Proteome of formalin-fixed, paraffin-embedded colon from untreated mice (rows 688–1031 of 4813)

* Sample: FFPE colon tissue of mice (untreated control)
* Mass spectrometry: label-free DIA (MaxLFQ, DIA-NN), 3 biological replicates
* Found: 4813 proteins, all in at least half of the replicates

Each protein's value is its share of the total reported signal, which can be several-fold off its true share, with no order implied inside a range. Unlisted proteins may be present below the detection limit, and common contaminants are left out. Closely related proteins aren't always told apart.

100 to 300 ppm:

| gene | protein id | description |
| --- | --- | --- |
| 2200002D01Rik | Q9D809 | RIKEN cDNA 2200002D01 gene |
| Abat | P61922 | 4-aminobutyrate aminotransferase, mitochondrial |
| Abcb1a | P21447 | ATP-dependent translocase ABCB1 |
| Acad8 | Q9D7B6 | Isobutyryl-CoA dehydrogenase, mitochondrial |
| Acads | Q07417 | Short-chain specific acyl-CoA dehydrogenase, mitochondrial |
| Aco1 | P28271 | Cytoplasmic aconitate hydratase |
| Acot13 | Q9CQR4 | Acyl-coenzyme A thioesterase 13 |
| Acot9 | Q9R0X4 | Acyl-coenzyme A thioesterase 9, mitochondrial |
| Acsm3 | Q3UNX5 | Acyl-coenzyme A synthetase ACSM3, mitochondrial |
| Acss2 | Q9QXG4 | Acetyl-coenzyme A synthetase, cytoplasmic |
| Actr2 | P61161 | Actin-related protein 2 |
| Adh5 | P28474 | Alcohol dehydrogenase class-3 |
| Adipoq | Q60994 | Adiponectin |
| Adss1 | P28650 | Adenylosuccinate synthetase isozyme 1 |
| Afg3l2 | Q8JZQ2 | Mitochondrial inner membrane m-AAA protease component AFG3L2 |
| Agl | F8VPN4 | Amylo-1,6-glucosidase, 4-alpha-glucanotransferase |
| Ahnak2 | E9PYB0 | AHNAK nucleoprotein 2 |
| Akr1a1 | Q9JII6 | Aldo-keto reductase family 1 member A1 |
| Aldh1a1 | P24549 | Aldehyde dehydrogenase 1A1 |
| Alyref | O08583 | THO complex subunit 4 |
| Ang4 | Q3TMQ6 | Angiogenin-4 |
| Ap2a2 | P17427 | AP-2 complex subunit alpha-2 |
| Apeh | Q8R146 | Acylamino-acid-releasing enzyme |
| Apex1 | P28352 | DNA repair nuclease/redox regulator APEX1 |
| Apoa1 | Q00623 | Apolipoprotein A-I |
| Aprt | P08030 | Adenine phosphoribosyltransferase |
| Aqp1 | Q02013 | Aquaporin-1 |
| Arf3/Arf1 | P61205 | ADP-ribosylation factor 3 |
| Arfgap3 | Q9D8S3 | ADP-ribosylation factor GTPase-activating protein 3 |
| Arhgap1 | Q5FWK3 | Rho GTPase-activating protein 1 |
| Arpc1b | Q9WV32 | Actin-related protein 2/3 complex subunit 1B |
| Arpin | Q9D0A3 | Arpin |
| As3mt | Q91WU5 | Arsenite methyltransferase |
| Atp2b4 | Q6Q477 | Plasma membrane calcium-transporting ATPase 4 |
| Atp6v1a | P50516 | V-type proton ATPase catalytic subunit A |
| Atp6v1b2 | P62814 | V-type proton ATPase subunit B, brain isoform |
| Bin1 | O08539 | Myc box-dependent-interacting protein 1 |
| Bpnt1 | Q9Z0S1 | 3'(2'),5'-bisphosphate nucleotidase 1 |
| Btf3l4 | Q9CQH7 | Transcription factor BTF3 homolog 4 |
| Bzw1 | Q9CQC6 | eIF5-mimic protein 2 |
| Cacna2d1 | O08532 | Voltage-dependent calcium channel subunit alpha-2/delta-1 |
| Camk2d | Q6PHZ2 | Calcium/calmodulin-dependent protein kinase type II subunit delta |
| Cand1 | Q6ZQ38 | Cullin-associated NEDD8-dissociated protein 1 |
| Canx | P35564 | Calnexin |
| Cap1 | P40124 | Adenylyl cyclase-associated protein 1 |
| Capn1 | O35350 | Calpain-1 catalytic subunit |
| Capn13 | Q3UW68 | Calpain-13 |
| Casp1 | P29452 | Caspase-1 |
| Casp3 | P70677 | Caspase-3 |
| Cct7 | P80313 | T-complex protein 1 subunit eta |
| Cd9 | P40240 | CD9 antigen |
| Cdk9 | Q99J95 | Cyclin-dependent kinase 9 |
| Cdv3 | Q4VAA2 | Protein CDV3 |
| Cenpv | Q9CXS4 | Centromere protein V |
| Cfl2 | P45591 | Cofilin-2 |
| Chmp1b1 | Q99LU0 | Charged multivesicular body protein 1B1 |
| Ckap4 | Q8BMK4 | Cytoskeleton-associated protein 4 |
| Ckmt2 | Q6P8J7 | Creatine kinase S-type, mitochondrial |
| Clic4 | Q9QYB1 | Chloride intracellular channel protein 4 |
| Clybl | Q8R4N0 | Citramalyl-CoA lyase, mitochondrial |
| Cmbl | Q8R1G2 | Carboxymethylenebutenolidase homolog |
| Cnpy2 | Q9QXT0 | Protein canopy homolog 2 |
| Col15a1 | O35206 | Collagen alpha-1(XV) chain |
| Col18a1 | P39061 | Collagen alpha-1(XVIII) chain |
| Copb1 | Q9JIF7 | Coatomer subunit beta |
| Copg1 | Q9QZE5 | Coatomer subunit gamma-1 |
| Cpne3 | Q8BT60 | Copine-3 |
| Cpq | Q9WVJ3 | Carboxypeptidase Q |
| Cpsf6 | Q6NVF9 | Cleavage and polyadenylation specificity factor subunit 6 |
| Cse1l | Q9ERK4 | Exportin-2 |
| Ctnnb1 | Q02248 | Catenin beta-1 |
| Ctsc | P97821 | Dipeptidyl peptidase 1 |
| Cyb5a | P56395 | Cytochrome b5 |
| Cyfip1 | Q7TMB8 | Cytoplasmic FMR1-interacting protein 1 |
| Dad1 | P61804 | Dolichyl-diphosphooligosaccharide--protein glycosyltransferase subunit DAD1 |
| Dag1 | Q62165 | Dystroglycan 1 |
| Dap | Q91XC8 | Death-associated protein 1 |
| Dars1 | Q922B2 | Aspartate--tRNA ligase, cytoplasmic |
| Dbnl | Q62418 | Drebrin-like protein |
| Ddb1 | Q3U1J4 | DNA damage-binding protein 1 |
| Ddx1 | Q91VR5 | ATP-dependent RNA helicase DDX1 |
| Dhx9 | O70133 | ATP-dependent RNA helicase A |
| Dnaja2 | Q9QYJ0 | DnaJ homolog subfamily A member 2 |
| Dnajb11 | Q99KV1 | DnaJ homolog subfamily B member 11 |
| Dpp3 | Q99KK7 | Dipeptidyl peptidase 3 |
| Dpy30 | Q99LT0 | Protein dpy-30 homolog |
| Dsc2 | P55292 | Desmocollin-2 |
| Dsg2 | O55111 | Desmoglein-2 |
| Eci1 | P42125 | Enoyl-CoA delta isomerase 1, mitochondrial |
| Ehd1 | Q9WVK4 | EH domain-containing protein 1 |
| Ehd4 | Q9EQP2 | EH domain-containing protein 4 |
| Eif1ax | Q8BMJ3 | Eukaryotic translation initiation factor 1A, X-chromosomal |
| Eif2s1 | Q6ZWX6 | Eukaryotic translation initiation factor 2 subunit 1 |
| Eif3b | Q8JZQ9 | Eukaryotic translation initiation factor 3 subunit B |
| Eif3e | P60229 | Eukaryotic translation initiation factor 3 subunit E |
| Eif4a3 | Q91VC3 | Eukaryotic initiation factor 4A-III |
| Eif4g1 | Q6NZJ6 | Eukaryotic translation initiation factor 4 gamma 1 |
| Elavl1 | P70372 | ELAV-like protein 1 |
| Eml2 | Q7TNG5 | Echinoderm microtubule-associated protein-like 2 |
| Eml5 | Q8BQM8 | Echinoderm microtubule-associated protein-like 5 |
| Epb41l2 | O70318 | Band 4.1-like protein 2 |
| Epcam | Q99JW5 | Epithelial cell adhesion molecule |
| Eps8l3 | Q91WL0 | Epidermal growth factor receptor kinase substrate 8-like protein 3 |
| Esyt1 | Q3U7R1 | Extended synaptotagmin-1 |
| Etfdh | Q921G7 | Electron transfer flavoprotein-ubiquinone oxidoreductase, mitochondrial |
| Fabp3 | P11404 | Fatty acid-binding protein, heart |
| Fabp5 | Q05816 | Fatty acid-binding protein 5 |
| Farsb | Q9WUA2 | Phenylalanine--tRNA ligase beta subunit |
| Fbln1 | Q08879 | Fibulin-1 |
| Fbp2 | P70695 | Fructose-1,6-bisphosphatase isozyme 2 |
| Fermt2 | Q8CIB5 | Fermitin family homolog 2 |
| Fga | E9PV24 | Fibrinogen alpha chain |
| Fxr1 | Q61584 | RNA-binding protein FXR1 |
| G3bp2 | P97379 | Ras GTPase-activating protein-binding protein 2 |
| Galnt7 | Q80VA0 | N-acetylgalactosaminyltransferase 7 |
| Gars1 | Q9CZD3 | Glycine--tRNA ligase |
| Gfus | P23591 | GDP-L-fucose synthase |
| Glul | P15105 | Glutamine synthetase |
| Gm1123 | Q1RME4 | CAR-like soluble protein |
| Gmppb | Q8BTZ7 | Mannose-1-phosphate guanylyltransferase catalytic subunit beta |
| Gna11 | P21278 | Guanine nucleotide-binding protein subunit alpha-11 |
| Golph3l | Q8R088 | Golgi phosphoprotein 3-like |
| Gorasp2 | Q99JX3 | Golgi reassembly-stacking protein 2 |
| Gpd1l | Q3ULJ0 | Glycerol-3-phosphate dehydrogenase 1-like protein |
| Gpd2 | Q64521 | Glycerol-3-phosphate dehydrogenase, mitochondrial |
| Grpel1 | Q99LP6 | GrpE protein homolog 1, mitochondrial |
| Gsr | P47791 | Glutathione reductase, mitochondrial |
| Gstm3 | P19639 | Glutathione S-transferase Mu 3 |
| Gstt1 | Q64471 | Glutathione S-transferase theta-1 |
| Gstt3 | Q99L20 | Glutathione S-transferase theta-3 |
| H2-K1 | P01901 | H-2 class I histocompatibility antigen, K-B alpha chain |
| Hao2 | Q9NYQ2 | 2-Hydroxyacid oxidase 2 |
| Hars1 | Q61035 | Histidine--tRNA ligase, cytoplasmic |
| Hdlbp | Q8VDJ3 | Vigilin |
| Hid1 | Q8R1F6 | Protein HID1 |
| Hk2 | O08528 | Hexokinase-2 |
| Hmgb2 | P30681 | High mobility group protein B2 |
| Hnrnpa0 | Q9CX86 | Heterogeneous nuclear ribonucleoprotein A0 |
| Hnrnpc | Q9Z204 | Heterogeneous nuclear ribonucleoproteins C1/C2 |
| Hnrnpd | Q60668 | Heterogeneous nuclear ribonucleoprotein D0 |
| Hnrnpul2 | Q00PI9 | Heterogeneous nuclear ribonucleoprotein U-like protein 2 |
| Hp1bp3 | Q3TEA8 | Heterochromatin protein 1-binding protein 3 |
| Hsd11b2 | P51661 | 11-beta-hydroxysteroid dehydrogenase type 2 |
| Hsd17b10 | O08756 | 3-hydroxyacyl-CoA dehydrogenase type-2 |
| Hsd17b8 | P50171 | (3R)-3-hydroxyacyl-CoA dehydrogenase |
| Hyou1 | Q9JKR6 | Hypoxia up-regulated protein 1 |
| Iars2 | Q8BIJ6 | Isoleucine--tRNA ligase, mitochondrial |
| Igkc | P01837 | Immunoglobulin kappa constant |
| Impa1 | O55023 | Inositol monophosphatase 1 |
| Insl5 | Q9WUG6 | Insulin-like peptide INSL5 |
| Iqgap2 | Q3UQ44 | Ras GTPase-activating-like protein IQGAP2 |
| Isyna1 | Q9JHU9 | Inositol-3-phosphate synthase 1 |
| Itgb4 | A2A863 | Integrin beta-4 |
| Ivd | Q9JHI5 | Isovaleryl-CoA dehydrogenase, mitochondrial |
| Lama2 | Q60675 | Laminin subunit alpha-2 |
| Lamp2 | P17047 | Lysosome-associated membrane glycoprotein 2 |
| Lap3 | Q9CPY7 | Cytosol aminopeptidase |
| Lcp1 | Q61233 | Plastin-2 |
| Ldhb | P16125 | L-lactate dehydrogenase B chain |
| Limch1 | Q3UH68 | LIM and calponin homology domains-containing protein 1 |
| Lin7c | O88952 | Protein lin-7 homolog C |
| Lman1 | Q9D0F3 | Protein ERGIC-53 |
| Lmo7 | E9PYF4 | LIM domain only 7 |
| Lonp1 | Q8CGK3 | Lon protease homolog, mitochondrial |
| Lrpprc | Q6PB66 | Leucine-rich PPR motif-containing protein, mitochondrial |
| M6pr | P24668 | Cation-dependent mannose-6-phosphate receptor |
| Map1lc3a | Q91VR7 | Microtubule-associated protein 1 light chain 3 alpha |
| Map4 | P27546 | Microtubule-associated protein 4 |
| Mcam | Q8R2Y2 | Cell surface glycoprotein MUC18 |
| Mettl7a1 | Q8C6B0 | MCG20149, isoform CRA_a |
| Misp | Q9D279 | Mitotic interactor and substrate of PLK1 |
| Mpz | P27573 | Myelin protein P0 |
| Mtch2 | Q791V5 | Mitochondrial carrier homolog 2 |
| Mtdh | Q80WJ7 | Protein LYRIC |
| Mustn1 | Q99JI1 | Musculoskeletal embryonic nuclear protein 1 |
| Myh10 | Q61879 | Myosin-10 |
| Myl6b | Q8CI43 | Myosin light chain 6B |
| Myo6 | Q64331 | Unconventional myosin-VI |
| Nap1l4 | Q78ZA7 | Nucleosome assembly protein 1-like 4 |
| Naprt | Q8CC86 | Nicotinate phosphoribosyltransferase |
| Ndufa10 | Q99LC3 | NADH dehydrogenase [ubiquinone] 1 alpha subcomplex subunit 10, mitochondrial |
| Ndufa8 | Q9DCJ5 | NADH dehydrogenase [ubiquinone] 1 alpha subcomplex subunit 8 |
| Ndufa9 | Q9DC69 | NADH dehydrogenase [ubiquinone] 1 alpha subcomplex subunit 9, mitochondrial |
| Ndufb4 | Q9CQC7 | NADH dehydrogenase [ubiquinone] 1 beta subcomplex subunit 4 |
| Ndufs2 | Q91WD5 | NADH dehydrogenase [ubiquinone] iron-sulfur protein 2, mitochondrial |
| Ndufs7 | Q9DC70 | NADH dehydrogenase [ubiquinone] iron-sulfur protein 7, mitochondrial |
| Ndufv3 | Q8BK30 | NADH dehydrogenase [ubiquinone] flavoprotein 3, mitochondrial |
| Nedd4 | P46935 | E3 ubiquitin-protein ligase NEDD4 |
| Nedd8 | P29595 | Ubiquitin-like protein NEDD8 |
| Nid2 | O88322 | Nidogen-2 |
| Nono | Q99K48 | Non-POU domain-containing octamer-binding protein |
| Npepps | Q11011 | Puromycin-sensitive aminopeptidase |
| Ola1 | Q9CZ30 | Obg-like ATPase 1 |
| Ostf1 | Q62422 | Osteoclast-stimulating factor 1 |
| Oxct1 | Q9D0K2 | Succinyl-CoA:3-ketoacid coenzyme A transferase 1, mitochondrial |
| Pacsin2 | Q9WVE8 | Protein kinase C and casein kinase substrate in neurons protein 2 |
| Pafah1b1 | P63005 | Platelet-activating factor acetylhydrolase IB subunit beta |
| Pafah1b3 | Q61205 | Platelet-activating factor acetylhydrolase IB subunit alpha1 |
| Papss2 | O88428 | Bifunctional 3'-phosphoadenosine 5'-phosphosulfate synthase 2 |
| Parva | Q9EPC1 | Alpha-parvin |
| Pcbd1 | P61458 | Pterin-4-alpha-carbinolamine dehydratase |
| Pcca | Q91ZA3 | Propionyl-CoA carboxylase alpha chain, mitochondrial |
| Pccb | Q99MN9 | Propionyl-CoA carboxylase beta chain, mitochondrial |
| Pcsk1n | Q9QXV0 | ProSAAS |
| Pdcd10 | Q8VE70 | Programmed cell death protein 10 |
| Pdcd4 | Q61823 | Programmed cell death protein 4 |
| Pdhx | Q8BKZ9 | Pyruvate dehydrogenase protein X component, mitochondrial |
| Pdia4 | P08003 | Protein disulfide-isomerase A4 |
| Pdlim4 | P70271 | PDZ and LIM domain protein 4 |
| Pdxk | Q8K183 | Pyridoxal kinase |
| Pef1 | Q8BFY6 | Peflin |
| Pfkm | P47857 | ATP-dependent 6-phosphofructokinase, muscle type |
| Pgm3 | Q9CYR6 | Phosphoacetylglucosamine mutase |
| Pgp | Q8CHP8 | Glycerol-3-phosphate phosphatase |
| Pigr | O70570 | Polymeric immunoglobulin receptor |
| Pin1 | Q9QUR7 | Peptidyl-prolyl cis-trans isomerase NIMA-interacting 1 |
| Plpbp | Q9Z2Y8 | Pyridoxal phosphate homeostasis protein |
| Pnp | P23492 | Purine nucleoside phosphorylase |
| Pof1b | Q8K4L4 | Protein POF1B |
| Por | P37040 | NADPH--cytochrome P450 reductase |
| Ppl | Q9R269 | Periplakin |
| Ppp1ca | P62137 | Serine/threonine-protein phosphatase PP1-alpha catalytic subunit |
| Ppp1r12b | Q8BG95 | Protein phosphatase 1 regulatory subunit 12B |
| Ppp1r12c | Q3UMT1 | Protein phosphatase 1 regulatory subunit 12C |
| Ppp1r14a | Q91VC7 | Protein phosphatase 1 regulatory subunit 14A |
| Prkcd | P28867 | Protein kinase C delta type |
| Psmb7 | P70195 | Proteasome subunit beta type-7 |
| Psmc1 | P62192 | 26S proteasome regulatory subunit 4 |
| Psmc4 | P54775 | 26S proteasome regulatory subunit 6B |
| Psmc5 | P62196 | 26S proteasome regulatory subunit 8 |
| Psmc6 | P62334 | 26S proteasome regulatory subunit 10B |
| Psmd11 | Q8BG32 | 26S proteasome non-ATPase regulatory subunit 11 |
| Psmd14 | O35593 | 26S proteasome non-ATPase regulatory subunit 14 |
| Psmd5 | Q8BJY1 | 26S proteasome non-ATPase regulatory subunit 5 |
| Psmd8 | Q9CX56 | 26S proteasome non-ATPase regulatory subunit 8 |
| Psme2 | P97372 | Proteasome activator complex subunit 2 |
| Ptbp3 | Q8BHD7 | Polypyrimidine tract-binding protein 3 |
| Ptges3 | Q9R0Q7 | Prostaglandin E synthase 3 |
| Ptgr2 | Q8VDQ1 | Prostaglandin reductase 2 |
| Pura | P42669 | Transcriptional activator protein Pur-alpha |
| Purb | O35295 | Transcriptional regulator protein Pur-beta |
| Pycr3 | Q9DCC4 | Pyrroline-5-carboxylate reductase 3 |
| Qars1 | Q8BML9 | Glutamine--tRNA ligase |
| QNG1 | G3X8U3 | Queuosine 5'-phosphate N-glycosylase/hydrolase |
| Rab10 | P61027 | Ras-related protein Rab-10 |
| Rab14 | Q91V41 | Ras-related protein Rab-14 |
| Rab6a | P35279 | Ras-related protein Rab-6A |
| Rab8a | P55258 | Ras-related protein Rab-8A |
| Raly | Q64012 | RNA-binding protein Raly |
| Ranbp1 | P34022 | Ran-specific GTPase-activating protein |
| Rars1 | Q9D0I9 | Arginine--tRNA ligase, cytoplasmic |
| Rbbp4 | Q60972 | Histone-binding protein RBBP4 |
| Rbm39 | Q8VH51 | RNA-binding protein 39 |
| Rbmxl1 | Q91VM5 | RNA binding motif protein, X-linked-like-1 |
| Rcc1 | Q8VE37 | Regulator of chromosome condensation |
| Reg4 | Q9D8G5 | Regenerating islet-derived protein 4 |
| Rexo2 | Q9D8S4 | Oligoribonuclease, mitochondrial |
| Rhoa | Q9QUI0 | Transforming protein RhoA |
| Rhog | P84096 | Rho-related GTP-binding protein RhoG |
| Rpl10 | Q6ZWV3 | Large ribosomal subunit protein uL16 |
| Rpl21 | O09167 | Large ribosomal subunit protein eL21 |
| Rpl28 | P41105 | Large ribosomal subunit protein eL28 |
| Rpl32 | P62911 | Large ribosomal subunit protein eL32 |
| Rpl9 | P51410 | Large ribosomal subunit protein uL6 |
| Rps12 | P63323 | Small ribosomal subunit protein eS12 |
| Rps17 | P63276 | Small ribosomal subunit protein eS17 |
| Rps20 | P60867 | Small ribosomal subunit protein uS10 |
| Rps23 | P62267 | Small ribosomal subunit protein uS12 |
| Rps6 | P62754 | Small ribosomal subunit protein eS6 |
| Rps6ka1 | P18653 | Ribosomal protein S6 kinase alpha-1 |
| Rtcb | Q99LF4 | RNA-splicing ligase RtcB homolog |
| Rtn4 | Q99P72 | Reticulon-4 |
| Sacm1l | Q9EP69 | Phosphatidylinositol-3-phosphatase SAC1 |
| Samhd1 | Q60710 | Deoxynucleoside triphosphate triphosphohydrolase SAMHD1 |
| Samm50 | Q8BGH2 | Sorting and assembly machinery component 50 homolog |
| Sarnp | Q9D1J3 | SAP domain-containing ribonucleoprotein |
| Sec23a | Q01405 | Protein transport protein Sec23A |
| Sec61a1 | P61620 | Protein transport protein Sec61 subunit alpha isoform 1 |
| Septin11 | Q8C1B7 | Septin-11 |
| Septin9 | Q80UG5 | Septin-9 |
| Serbp1 | Q9CY58 | SERPINE1 mRNA-binding protein 1 |
| Sf3b1 | Q99NB9 | Splicing factor 3B subunit 1 |
| Sf3b2 | Q3UJB0 | Splicing factor 3B subunit 2 |
| Sfn | O70456 | 14-3-3 protein sigma |
| Sfxn3 | Q91V61 | Sideroflexin-3 |
| Sgcd | P82347 | Delta-sarcoglycan |
| Shmt2 | Q9CZN7 | Serine hydroxymethyltransferase, mitochondrial |
| Slc12a2 | P55012 | Solute carrier family 12 member 2 |
| Slc25a1 | Q8JZU2 | Tricarboxylate transport protein, mitochondrial |
| Slc3a2 | P10852 | Amino acid transporter heavy chain SLC3A2 |
| Snrpa | Q62189 | U1 small nuclear ribonucleoprotein A |
| Snrpd1 | P62315 | Small nuclear ribonucleoprotein Sm D1 |
| Snx12 | O70493 | Sorting nexin-12 |
| Snx2 | Q9CWK8 | Sorting nexin-2 |
| Sod2 | P09671 | Superoxide dismutase [Mn], mitochondrial |
| Sord | Q64442 | Sorbitol dehydrogenase |
| Spcs2 | Q9CYN2 | Signal peptidase complex subunit 2 |
| Spink1 | P09036 | Serine protease inhibitor Kazal-type 1 |
| Spr | Q64105 | Sepiapterin reductase |
| Sptbn2 | Q68FG2 | Spectrin beta chain |
| Srl | Q7TQ48 | Sarcalumenin |
| Ssb | P32067 | Lupus La protein homolog |
| Ssr1 | Q9CY50 | Translocon-associated protein subunit alpha |
| Ssr4 | Q62186 | Translocon-associated protein subunit delta |
| St6galnac6 | Q9JM95 | Alpha-N-acetylgalactosaminide alpha-2,6-sialyltransferase 6 |
| Stim1 | P70302 | Stromal interaction molecule 1 |
| Stom | P54116 | Stomatin |
| Stoml2 | Q99JB2 | Stomatin-like protein 2, mitochondrial |
| Stt3a | P46978 | Dolichyl-diphosphooligosaccharide--protein glycosyltransferase subunit STT3A |
| Sult1b1 | Q9QWG7 | Sulfotransferase 1B1 |
| Susd2 | Q9DBX3 | Sushi domain-containing protein 2 |
| Sval1 | Q9D2X6 | Colon SVA-like protein |
| Sycn | Q8VCK7 | Syncollin |
| Tars1 | Q9D0R2 | Threonine--tRNA ligase 1, cytoplasmic |
| Tbca | P48428 | Tubulin-specific chaperone A |
| Tecr | Q9CY27 | Very-long-chain enoyl-CoA reductase |
| Tfg | Q9Z1A1 | TFG protein |
| Tmcc1 | Q69ZZ6 | Transmembrane and coiled-coil domains protein 1 |
| Tmed4 | Q8R1V4 | Transmembrane emp24 domain-containing protein 4 |
| Tmpo | Q61033 | Lamina-associated polypeptide 2, isoforms alpha/zeta |
| Tmt1b | Q9DD20 | Thiol S-methyltransferase TMT1B |
| Tomm20 | Q9DCC8 | Mitochondrial import receptor subunit TOM20 homolog |
| Trap1 | Q9CQN1 | Heat shock protein 75 kDa, mitochondrial |
| Trappc3 | O55013 | Trafficking protein particle complex subunit 3 |
| Trim28 | Q62318 | Transcription intermediary factor 1-beta |
| Trim32 | Q8CH72 | E3 ubiquitin-protein ligase TRIM32 |
| Tubb3 | Q9ERD7 | Tubulin beta-3 chain |
| Twf1 | Q91YR1 | Twinfilin-1 |
| Txndc17 | Q9CQM5 | Thioredoxin domain-containing protein 17 |
| U2af1 | Q9D883 | Splicing factor U2AF 35 kDa subunit |
| Ubl5 | Q9EPV8 | Ubiquitin-like protein 5 |
| Uchl1 | Q9R0P9 | Ubiquitin carboxyl-terminal hydrolase isozyme L1 |
| Ugp2 | Q91ZJ5 | UTP--glucose-1-phosphate uridylyltransferase |
| Uqcrq | Q9CQ69 | Cytochrome b-c1 complex subunit 8 |
| Usp5 | P56399 | Ubiquitin carboxyl-terminal hydrolase 5 |
| Vapa | Q9WV55 | Vesicle-associated membrane protein-associated protein A |
| Vdac3 | Q60931 | Non-selective voltage-gated ion channel VDAC3 |
| Vwa5a | Q99KC8 | von Willebrand factor A domain-containing protein 5A |
| Wars1 | P32921 | Tryptophan--tRNA ligase, cytoplasmic |
| Wasf2 | Q8BH43 | Actin-binding protein WASF2 |
| Yars1 | Q91WQ3 | Tyrosine--tRNA ligase, cytoplasmic |
| Ywhab | Q9CQV8 | 14-3-3 protein beta/alpha |
| Ywhaq | P68254 | 14-3-3 protein theta |
| Zyx | Q62523 | Zyxin |